== Clathrin heavy chain (CLTC), Felis catus ==

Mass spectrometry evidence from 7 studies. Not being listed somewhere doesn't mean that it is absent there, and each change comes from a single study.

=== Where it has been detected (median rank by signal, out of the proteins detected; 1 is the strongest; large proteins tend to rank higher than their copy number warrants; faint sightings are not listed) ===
* renal medulla  no. 17 of 2400 (1 study)
* renal cortex  no. 21 of 2600 (1 study)
* brain  no. 18 of 1300 (1 study)
* oocytes  no. 140 of 3200 (1 study)
* adipose tissue  no. 220 of 350 (1 study)
* connective tissue  no. 490 of 1800 (1 study)
* blood serum  no. 510 of 1600 (1 study)
* heart  no. 330 of 530 (1 study)

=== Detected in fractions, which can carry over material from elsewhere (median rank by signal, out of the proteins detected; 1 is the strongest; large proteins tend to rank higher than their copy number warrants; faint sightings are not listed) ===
* kidney, amyloid fibril extract  no. 89 of 390 (1 study)